**At2g04940 (Phospholipid scramblase) in Arabidopsis thaliana**

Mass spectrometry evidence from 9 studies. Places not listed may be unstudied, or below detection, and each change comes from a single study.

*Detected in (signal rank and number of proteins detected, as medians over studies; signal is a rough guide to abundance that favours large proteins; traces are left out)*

• root | rank 2900 of 7600 (3 studies, 1600 to 4500)
• mature pollen | rank 2500 of 3700 (1 study)
• seed | rank 3800 of 7800 (1 study)
• cell suspension culture | rank 3100 of 4800 (1 study)
• whole plant | rank 6700 of 10000 (1 study)

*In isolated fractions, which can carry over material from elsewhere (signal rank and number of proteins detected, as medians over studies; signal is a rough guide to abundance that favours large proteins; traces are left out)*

• root, plasma membrane | rank 1100 of 4800 (1 study)

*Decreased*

• 60 min twilight vs 0 min twilight in wild type [rosettes of Arabidopsis thaliana Col-0 plants grown in 12 h light/12 h dark]: quantified only in wt 0 min (n=4)